# Danio rerio G3BP2 GTPase-activating protein (SH3 domain)-binding protein 2

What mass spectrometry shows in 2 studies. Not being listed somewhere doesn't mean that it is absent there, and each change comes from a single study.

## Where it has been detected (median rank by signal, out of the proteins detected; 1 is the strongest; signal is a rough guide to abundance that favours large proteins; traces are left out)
  larval trunk — no. 1600 of 5700 (1 study)
  ventricle — no. 1500 of 5000 (1 study)
  atrium — no. 1800 of 5300 (1 study)